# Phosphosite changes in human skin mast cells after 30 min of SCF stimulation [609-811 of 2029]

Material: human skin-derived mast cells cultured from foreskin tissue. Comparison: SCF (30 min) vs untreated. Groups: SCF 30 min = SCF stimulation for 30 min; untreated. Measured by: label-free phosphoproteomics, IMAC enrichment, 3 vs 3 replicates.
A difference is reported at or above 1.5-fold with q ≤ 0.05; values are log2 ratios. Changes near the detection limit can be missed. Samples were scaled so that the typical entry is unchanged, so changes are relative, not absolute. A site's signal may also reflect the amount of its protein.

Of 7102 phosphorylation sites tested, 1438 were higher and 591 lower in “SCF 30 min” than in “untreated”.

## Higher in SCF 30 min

| Gene | Residue | Accession | Log2 ratio | Replicates agreeing |
| --- | --- | --- | --- | --- |
| ADD1 | T614 | P35611 | +2.6 | 3/3 |
| KHDRBS1 | S20 | Q07666 | +2.6 | 3/3 |
| SART1 | S448 | O43290 | +2.6 | 2/2 |
| HMGXB4 | S497 | Q9UGU5 | +2.6 | 3/3 |
| FHOD1 | S523 | Q9Y613 | +2.6 | 3/3 |
| CIC | S1648 | Q96RK0 | +2.6 | 3/3 |
| PATL1 | S184 | Q86TB9 | +2.6 | 3/3 |
| RAPGEF2 | S501 | Q9Y4G8 | +2.6 | 3/3 |
| GBF1 | S1785 | Q92538 | +2.6 | 3/3 |
| ARHGEF2 | S960 | Q92974 | +2.6 | 3/3 |
| CALM3 | Y100 | P0DP25 | +2.6 | 3/3 |
| SERBP1 | S234 | Q8NC51 | +2.6 | 3/3 |
| CHD2 | S1364 and/or S1365 | O14647 | +2.6 | 2/2 |
| ELF1 | S432 | P32519 | +2.5 | 3/3 |
| NIBAN2 | S641 | Q96TA1 | +2.5 | 3/3 |
| NECAP2 | S181 | Q9NVZ3 | +2.5 | 3/3 |
| ARRDC1 | S292 | Q8N5I2 | +2.5 | 3/3 |
| PALLD | S766 | Q8WX93 | +2.5 | 2/2 |
| ARHGAP25 | S362 | P42331 | +2.5 | 3/3 |
| ATG2B | S255 | Q96BY7 | +2.5 | 3/3 |
| PAK2 | S152 | Q13177 | +2.5 | 3/3 |
| SCRIB | S1394 | A0A0G2JMS7 | +2.5 | 3/3 |
| PCIF1 | S144 | Q9H4Z3 | +2.5 | 3/3 |
| RSRP1 | Y284 | Q9BUV0 | +2.5 | 3/3 |
| URI1 | T492 | O94763 | +2.5 | 3/3 |
| MTDH | T143 | Q86UE4 | +2.5 | 3/3 |
| SASH3 | S349 | O75995 | +2.5 | 3/3 |
| VAMP4 | S30 | O75379 | +2.5 | 3/3 |
| ATXN2L | S111 | Q8WWM7 | +2.5 | 3/3 |
| STMN1 | S38 | P16949 | +2.5 | 3/3 |
| ARHGEF40 | S401 | Q8TER5 | +2.5 | 3/3 |
| NUMB | S241 | P49757 | +2.5 | 2/2 |
| MBD1 | S518 | Q9UIS9 | +2.5 | 2/2 |
| BOD1L1 | S2973 | Q8NFC6 | +2.5 | 3/3 |
| TP53BP1 | S208 | Q12888 | +2.4 | 3/3 |
| SNAP23 | S161 | O00161 | +2.4 | 3/3 |
| SLC9A1 | S796 | P19634 | +2.4 | 3/3 |
| PPP1R12C | S509 | Q9BZL4 | +2.4 | 3/3 |
| TMC8 | S722 | Q8IU68 | +2.4 | 3/3 |
| NHSL3 | S971 | Q9P206 | +2.4 | 3/3 |
| NBEAL2 | S1647 | Q6ZNJ1 | +2.4 | 3/3 |
| CIC | S423 | Q96RK0 | +2.4 | 3/3 |
| NIBAN1 | S646 | Q9BZQ8 | +2.4 | 3/3 |
| NR3C1 | S134 | P04150 | +2.4 | 3/3 |
| SETX | S1366 | Q7Z333 | +2.4 | 3/3 |
| BABAM1 | S29 | Q9NWV8 | +2.4 | 3/3 |
| ZCCHC11 | S156 | E9PKY2 | +2.4 | 3/3 |
| WNK1 | S1978 | Q9H4A3 | +2.4 | 3/3 |
| GPN1 | S314 | Q9HCN4 | +2.4 | 3/3 |
| NDRG1 | T366 | Q92597 | +2.4 | 3/3 |
| KRI1 | S639 | Q8N9T8 | +2.4 | 3/3 |
| MAP1A | T504 | P78559 | +2.4 | 3/3 |
| MPRIP | S365 | Q6WCQ1 | +2.4 | 3/3 |
| PALM2AKAP2 | S383 | Q9Y2D5 | +2.4 | 3/3 |
| PHF2 | S899 | O75151 | +2.4 | 3/3 |
| PRP4K | S257 | Q13523 | +2.4 | 3/3 |
| KANK2 | S540 | Q63ZY3 | +2.4 | 3/3 |
| SCRIB | S1367 | A0A0G2JMS7 | +2.4 | 3/3 |
| LIMD1 | S384 | Q9UGP4 | +2.4 | 3/3 |
| BIN2 | S259 | A0A0A0MT10 | +2.4 | 2/2 |
| MADD | S818 | Q8WXG6 | +2.4 | 3/3 |
| WIPI2 | S413 | Q9Y4P8 | +2.4 | 2/2 |
| WAC | T293 | Q9BTA9 | +2.4 | 3/3 |
| HLA-A | S343 | P04439 | +2.4 | 2/2 |
| RAPGEF2 | S1316 | Q9Y4G8 | +2.4 | 3/3 |
| INPPL1 | S1003 | O15357 | +2.4 | 3/3 |
| SRSF5 | S250 | Q13243 | +2.4 | 3/3 |

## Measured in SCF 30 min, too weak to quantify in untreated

| Gene | Site | Accession | Replicates detected |
| --- | --- | --- | --- |
| MID1IP1 | T67 | Q9NPA3 | 3/3 |
| MAPK3 | T202 | P27361 | 3/3 |
| NCOA4 | S302 | Q13772 | 3/3 |
| COBLL1 | S344 | Q53SF7 | 3/3 |
| PTPN11 | Y542 | Q06124 | 3/3 |
| MECP2 | S313 | P51608 | 3/3 |
| ADAM17 | S785 | P78536 | 3/3 |
| VIM | S51 | P08670 | 3/3 |
| PSMC3 | S9 | P17980 | 3/3 |
| TCP11L1 | S56 | Q9NUJ3 | 3/3 |
| SAMD14 | S88 | Q8IZD0 | 3/3 |
| IFITM2 | S9 | Q01629 | 3/3 |
| MYO9B | S1405 | Q13459 | 3/3 |
| BOD1L1 | S635 | Q8NFC6 | 3/3 |
| TESPA1 | S340 | A2RU30 | 3/3 |
| STIM1 | S621 | Q13586 | 3/3 |
| TMEM55A | S47 | E5RIY0 | 3/3 |
| ITSN2 | Y563 | A0A087WVF7 | 3/3 |
| PPP1R11 | T102 | O60927 | 3/3 |
| NIPBL | S255 | Q6KC79 | 3/3 |
| TPD52L2 | S3 | O43399 | 3/3 |
| ARHGAP30 | S1086 | Q7Z6I6 | 3/3 |
| TBC1D5 | S791 | Q92609 | 3/3 |
| GIGYF1 | S24 | O75420 | 3/3 |
| ACIN1 | S1329 | Q9UKV3 | 3/3 |
| UBASH3B | S377 | Q8TF42 | 3/3 |
| CTDSPL2 | S28 | Q05D32 | 3/3 |
| RTN4 | S11 | Q9NQC3 | 3/3 |
| PDS5B | T1255 | Q9NTI5 | 3/3 |
| SMARCA4 | S1417 | P51532 | 3/3 |
| TNS1 | T1209 | Q9HBL0 | 3/3 |
| ASXL2 | S440 | Q76L83 | 3/3 |
| HUWE1 | S3662 | Q7Z6Z7 | 3/3 |
| TBC1D4 | S600 | O60343 | 3/3 |
| RAP1GAP2 | S574 | Q684P5 | 3/3 |
| ZNF830 | S351 | Q96NB3 | 3/3 |
| CREB1 | S142 | P16220 | 3/3 |
| GAB2 | S159 | Q9UQC2 | 3/3 |
| ABL1 | T852 | P00519 | 3/3 |
| PTK2B | T842 | Q14289 | 3/3 |
| WRAP53 | S85 and/or S90 | Q9BUR4 | 3/3 |
| mkl1 | S420 | W0Z7M9 | 3/3 |
| SART3 | S650 | Q15020 | 3/3 |
| CCNK | S324 | O75909 | 3/3 |
| TP53BP1 | S640 | Q12888 | 3/3 |
| EP300 | S12 | Q09472 | 3/3 |
| HIRIP3 | S142 and/or S143 | Q9BW71 | 3/3 |
| CBLL1 | S290 | Q75N03 | 3/3 |
| ADD3 | S455 | Q9UEY8 | 3/3 |
| MAP1A | S2238 | P78559 | 3/3 |
| SKAP2 | S6 | O75563 | 3/3 |
| TRIO | S2455 | O75962 | 3/3 |
| NUP88 | S50 | Q99567 | 3/3 |
| PCNT | S2177 | O95613 | 3/3 |
| RPS6KA3 | S375 | P51812 | 3/3 |
| PDS5A | S1186 | Q29RF7 | 3/3 |
| PCM1 | S1283 | Q15154 | 3/3 |
| RAB14 | S204 | P61106 | 3/3 |
| TMSB4X | S31 | P62328 | 3/3 |
| MIB2 | S144 | Q96AX9 | 3/3 |
| ARHGAP4 | S860 | P98171 | 3/3 |
| TRIO | S2459 | O75962 | 3/3 |
| RPS6KA3 | T365 | P51812 | 3/3 |
| ANKRD12 | S1401 | Q6UB98 | 3/3 |
| AUP1 | S288 | Q9Y679 | 3/3 |
| MCMBP | S167 | Q9BTE3 | 3/3 |
| SRRM2 | S1463 | Q9UQ35 | 3/3 |
| ZFP36 | S66 | M0QY76 | 3/3 |

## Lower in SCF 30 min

| Gene | Residue | Accession | Log2 ratio | Replicates agreeing |
| --- | --- | --- | --- | --- |
| NHSL3 | S862 | Q9P206 | -1.4 | 3/3 |
| SYTL2 | S511 | Q9HCH5 | -1.4 | 3/3 |
| PAXX | S152 | Q9BUH6 | -1.4 | 2/2 |
| PCLO | S1349 | Q9Y6V0 | -1.4 | 3/3 |
| SH2B3 | S245 | Q9UQQ2 | -1.4 | 3/3 |
| MICALL1 | S578 | Q8N3F8 | -1.4 | 3/3 |
| WIPF1 | S214 | O43516 | -1.4 | 3/3 |
| CASP3 | S7 | P42574 | -1.4 | 2/2 |
| NR2C2 | S19 | P49116 | -1.4 | 3/3 |
| RAPGEF2 | S1022 | Q9Y4G8 | -1.4 | 2/2 |
| ADD3 | S681 | Q9UEY8 | -1.4 | 3/3 |
| TAOK1 | S965 | Q7L7X3 | -1.4 | 3/3 |
| SLC9A1 | S785 | P19634 | -1.4 | 3/3 |
| BAT3 | S967 | A0A024RCR6 | -1.4 | 3/3 |
| ITSN2 | S872 | A0A087WVF7 | -1.4 | 3/3 |
| HYCC2 | T306 | Q8IXS8 | -1.4 | 2/2 |
| FERMT3 | S8 | Q86UX7 | -1.4 | 3/3 |
| ASAP1 | S717 | Q9ULH1 | -1.4 | 3/3 |
| PDLIM4 | S112 | P50479 | -1.4 | 3/3 |
| CCDC88A | S237 | Q3V6T2 | -1.4 | 3/3 |
| SRCAP | S371 | A0A0A0MS59 | -1.4 | 3/3 |
| MTCL2 | S35 | O94964 | -1.4 | 3/3 |
| PSD4 | S143 | Q8NDX1 | -1.4 | 3/3 |
| TNS1 | S889 | Q9HBL0 | -1.4 | 3/3 |
| SH3KBP1 | S587 | Q96B97 | -1.3 | 3/3 |
| STIM1 | S618 | Q13586 | -1.3 | 3/3 |
| GPSM3 | S35 | Q9Y4H4 | -1.3 | 3/3 |
| UNC13D | S150 | Q70J99 | -1.3 | 3/3 |
| TMCC2 | S224 | G5E963 | -1.3 | 3/3 |
| SRRM1 | S653 | Q8IYB3 | -1.3 | 3/3 |
| SRRM1 | S414 | Q8IYB3 | -1.3 | 3/3 |
| ERICH1 | S254 | Q86X53 | -1.3 | 2/2 |
| ARHGEF12 | T736 | Q9NZN5 | -1.3 | 3/3 |
| KIF1B | S1057 | O60333 | -1.3 | 3/3 |
| CLIP1 | S200 | P30622 | -1.3 | 2/2 |
| RASAL3 | S859 | Q86YV0 | -1.3 | 3/3 |
| RAB12 | S21 | Q6IQ22 | -1.3 | 3/3 |
| SRRM2 | S2692 | Q9UQ35 | -1.3 | 3/3 |
| ADAM17 | S791 | P78536 | -1.3 | 3/3 |
| ANKRD12 | S149 | Q6UB98 | -1.3 | 3/3 |
| NCOR2 | T1383 | Q9Y618 | -1.3 | 2/2 |
| GIGYF2 | S23 | Q6Y7W6 | -1.3 | 3/3 |
| DDX24 | S295 | Q9GZR7 | -1.3 | 2/2 |
| MYO9B | S1331 | Q13459 | -1.3 | 3/3 |
| LUZP1 | S394 | Q86V48 | -1.3 | 3/3 |
| ARHGAP27 | S466 | Q6ZUM4 | -1.3 | 2/2 |
| RPP38 | S12 | P78345 | -1.3 | 3/3 |
| U2AF2 | S79 | P26368 | -1.3 | 3/3 |
| IRF2BP2 | S175 | Q7Z5L9 | -1.3 | 3/3 |
| HUWE1 | S2362 | Q7Z6Z7 | -1.3 | 3/3 |
| GTF3C2 | S167 | Q8WUA4 | -1.3 | 3/3 |
| PDS5B | S1383 | Q9NTI5 | -1.3 | 3/3 |
| EIF4ENIF1 | S670 | Q9NRA8 | -1.3 | 3/3 |
| SIGLEC7 | S406 | Q9Y286 | -1.3 | 3/3 |
| EPB41L4A | S302 | Q9HCS5 | -1.3 | 2/2 |
| AGAP1 | S521 | Q9UPQ3 | -1.3 | 3/3 |
| MINK1 | S763 | Q8N4C8 | -1.3 | 3/3 |
| FAM83H | S523 | Q6ZRV2 | -1.3 | 2/2 |
| HTATSF1 | S714 | O43719 | -1.3 | 3/3 |
| WWP2 | S211 | O00308 | -1.3 | 3/3 |
| SH2D3C | S22 | Q8N5H7 | -1.3 | 3/3 |
| VIM | S55 | P08670 | -1.3 | 3/3 |
| SYTL2 | S316 | Q9HCH5 | -1.3 | 3/3 |
| NCOR2 | S1971 | Q9Y618 | -1.3 | 2/2 |
| HDGFL2 | S671 | Q7Z4V5 | -1.3 | 2/2 |
| PPIP5K1 | S964 | Q6PFW1 | -1.2 | 3/3 |
| SYTL3 | S185 | Q4VX76 | -1.2 | 3/3 |
| AHNAK | S216 | Q09666 | -1.2 | 3/3 |